**rhdA (Sulfurtransferase), Pseudomonas putida**

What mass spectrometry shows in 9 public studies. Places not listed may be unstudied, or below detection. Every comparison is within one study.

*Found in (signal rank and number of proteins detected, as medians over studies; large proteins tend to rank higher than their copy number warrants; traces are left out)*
• cultured cells | #720 of 2100 (8 studies, middle half 700 to 990)

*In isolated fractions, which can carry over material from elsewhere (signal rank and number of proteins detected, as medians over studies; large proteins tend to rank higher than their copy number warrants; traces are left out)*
• cultured cells, membranes | #640 of 2400 (1 study)

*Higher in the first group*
• CRISPRi PP_0751+PP_4191 vs control strain — Pseudomonas putida KT2440 CRISPRi strains engineered for isoprenol production — 1.5x (n=3)